## BT_1955 (Putative cell wall biogenesis protein), Bacteroides thetaiotaomicron [Q8A6C9]

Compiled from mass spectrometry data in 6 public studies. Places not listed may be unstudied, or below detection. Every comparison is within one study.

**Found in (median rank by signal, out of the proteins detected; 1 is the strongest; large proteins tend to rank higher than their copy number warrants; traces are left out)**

* cultured cells (Bacteroides thetaiotaomicron with Agathobacter rectalis); no. 310 of 2000 (1 study)
* cultured cells; no. 330 of 1900 (4 studies, 190 to 380)

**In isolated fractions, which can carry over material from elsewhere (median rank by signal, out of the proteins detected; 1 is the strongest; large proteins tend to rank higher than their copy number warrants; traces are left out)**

* cultured cells, outer membrane vesicles; no. 8 of 760 (1 study)
* cultured cells, membranes; no. 39 of 3200 (1 study)

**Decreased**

* egg-white protein vs glucose as sole carbon source — Bacteroides thetaiotaomicron VPI-5482 cultures in minimal medium — 3× (n=3)
* mucin vs glucose as sole carbon source — Bacteroides thetaiotaomicron VPI-5482 cultures in minimal medium — 3.8× (n=3)
* soy protein vs glucose as sole carbon source — Bacteroides thetaiotaomicron VPI-5482 cultures in minimal medium — 3.7× (n=3)
* BT1221 (G6PDH) deletion vs wild type — whole cells of Bacteroides thetaiotaomicron VPI-5482 — 2× (n=6)